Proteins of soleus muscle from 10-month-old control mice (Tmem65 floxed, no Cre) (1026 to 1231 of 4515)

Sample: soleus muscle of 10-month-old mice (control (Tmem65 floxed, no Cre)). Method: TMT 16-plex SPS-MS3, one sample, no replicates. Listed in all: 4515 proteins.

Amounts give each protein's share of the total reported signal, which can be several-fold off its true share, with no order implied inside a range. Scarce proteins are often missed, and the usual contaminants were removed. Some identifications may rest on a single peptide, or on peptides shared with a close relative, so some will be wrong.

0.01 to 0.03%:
- Abce1
- Abcf1
- Abcf2
- Abhd11
- Actn1
- Afdn
- Ago2
- Ak2
- Aldh7a1
- Angptl7
- Ankrd55
- Anpep
- Anxa1
- Aoc3
- Ap1b1
- Ap2m1
- Apmap
- Apoc1
- Ascc1
- Atad1
- Atg14
- Atox1
- Bcam
- Bckdhb
- Bckdk
- Ca1
- Capg
- Capza2
- Carnmt1
- Cars1
- Cbx3
- Cfap210
- Chchd2
- Chd2
- Cisd3
- Ckb
- Cmas
- Cobl
- Col4a2
- Cops3
- Cops4
- Cpne8
- Crk
- Crkl
- Cryz
- Cul3
- Cyb5a
- Cyrib
- Ddah1
- Denr
- Dhrs7c
- Dnajc7
- Dock11
- Dpt
- Dusp29
- Dynll1
- Eif3h
- Eif4a2
- Eif5
- Erh
- Esyt3
- Etf1
- Ethe1
- F13a1
- Fbl
- Fdps
- Filip1
- Fis1
- Flt1
- Fndc3a
- Fsd2
- Fsip2
- Fubp1
- G0s2
- Ghitm
- Glul
- Gnb1l
- Gng5
- Gpd2
- Gps1
- Gsn
- Gspt1
- Gstp1
- Gstz1
- Hars1
- Hccs
- Hectd1
- Hk1
- Hnrnpa0
- Hnrnpa1
- Homer2
- Hsd17b8
- Hspa2
- Hsph1
- Huwe1
- Hyou1
- Igf2r
- Impdh2
- Isoc2a
- Itih4
- Katnb1
- Lactb
- Lactb2
- Lancl1
- Lig3
- Lims1
- Lman2
- Lrp1
- Lrpap1
- Lrrc59
- Map1b
- Map2k1
- Mapk14
- Mapre1
- Mars1
- Mat2a
- Mecr
- Mrps31
- Msra
- Mtch2
- Mtnd4
- Myh6
- Mylk
- Naa50
- Nae1
- Napg
- Ndufs5
- Nefl
- Nes
- Niban1
- Nmt1
- Nploc4
- Osbp
- Otub1
- Oxsr1
- Paics
- Pcnx2
- Pdap1
- Pde4dip
- Perm1
- Pfdn1
- Pfdn6
- Pgam1
- Pgk2
- Pgm3
- Plin1
- Pm20d2
- Ppm1a
- Ppm1g
- Ppp5c
- Prkag1
- Psma2
- Psme2
- Pter
- Ptpa
- Pwwp3b
- Rabggta
- Rad23a
- Rad23b
- Ranbp2
- Rhoa
- Rnf123
- Rock2
- Rpl11
- Rpl17
- Rpl18
- Rpl26
- Rpl30
- Rpl9
- Rps25
- Rps8
- Sae1
- Samhd1
- Septin7
- Serpina1b
- Set
- Sgca
- Sgcd
- Shmt2
- Skor2
- Spr
- Srpra
- Srsf1
- Stt3b
- Stx19
- Tceal5
- Tfrc
- Thbs1
- Timm10
- Tmem109
- Tmem65
- Tmprss13
- Tomm20
- Tor1aip1
- Tpr
- Trip10
- Tsfm
- Uba3
- Ube2k
- Uqcc2
- Usp15
- Usp47
- Usp9x
- Vps13c
- Vps35
- Wdsub1